## Arabidopsis thaliana Heat shock 70 kDa protein 8 (HSP70-8)

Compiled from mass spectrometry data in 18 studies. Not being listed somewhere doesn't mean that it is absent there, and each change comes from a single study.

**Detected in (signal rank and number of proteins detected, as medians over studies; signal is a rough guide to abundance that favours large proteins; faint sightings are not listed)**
dry seed; no. 320 of 2800 (1 study)
seed; no. 240 of 1400 (3 studies, 210 to 250)
seedling; no. 2000 of 4900 (7 studies, 980 to 3300)
root; no. 4800 of 7800 (2 studies, 4700 to 4900)

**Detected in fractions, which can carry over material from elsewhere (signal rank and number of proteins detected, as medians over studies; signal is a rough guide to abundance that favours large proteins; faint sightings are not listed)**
seed, polysomes; no. 570 of 5300 (1 study)
seed, monosomes; no. 710 of 6300 (1 study)

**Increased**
high light plus heat vs normal conditions, both sampled at 18:00 — rosette leaves of Arabidopsis thaliana accession Landsberg erecta plants grown under long days, non-aqueous fractionation gradients summed — quantified only in Ler 18:00 high light (n=3)
Cvi-0 vs Col-0, imbibed seeds, monosomal fraction — seeds of Arabidopsis thaliana accession Cvi-0 vs seeds of Arabidopsis thaliana accession Col-0 — 4.1× (n=3)
Cvi-0 vs Col-0, imbibed seeds, polysomal fraction — seeds of Arabidopsis thaliana accession Cvi-0 vs seeds of Arabidopsis thaliana accession Col-0 — 3.6× (n=3)
gun1-101 clpc1 double mutant (20 days) vs wild type (11 days) — seedlings of Arabidopsis thaliana Col-0 — quantified only in gun1 clpc1 double (n=3)
8 h white light vs 0 h (etiolated) — whole seedlings of Arabidopsis thaliana Col-0 grown 3 days in the dark — 1.8× (n=3)
heat acclimation (37 °C, 4.5 h) vs control 22 °C, rof1 rof2 double mutant — rof1 rof2 double mutant Arabidopsis thaliana seedlings — 5.3× (n=3)
carbon starvation vs control with carbon — Arabidopsis thaliana Col-0 plants — 2.1× (n=4)
nitrogen starvation vs control with nitrogen, in atg5 knockout — Arabidopsis thaliana plants — 1.5× (n=4)
carbon starvation vs control with carbon, in atg7 knockout — Arabidopsis thaliana plants — 1.7× (n=4)
nitrogen starvation vs control with nitrogen, in atg7 knockout — Arabidopsis thaliana plants — 1.6× (n=4)

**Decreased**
YFP-AFP2 overexpression vs Col-0 wild type — dry seeds of Arabidopsis thaliana — 2.2× (n=3)
48 h vs 26 h after imbibition — seeds of Arabidopsis thaliana Col-0 — 4.4× (n=3)
72 h vs 48 h after imbibition — seeds of Arabidopsis thaliana Col-0 — 2.5× (n=3)
imbibed (48 h) vs after-ripened seeds, monosomal fraction — seeds of Arabidopsis thaliana accession Col-0 — 3.5× (n=3)
imbibed (48 h) vs freshly harvested seeds, polysomal fraction — seeds of Arabidopsis thaliana accession Col-0 — 3.3× (n=3)

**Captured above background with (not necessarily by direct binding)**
nuclear TurboID-YFP-NLS vs wild type, both with 50 µM biotin for 3 h — streptavidin pull-downs from 5-day-old Arabidopsis thaliana seedlings — quantified only in nuclear TbID 3 h (n=3)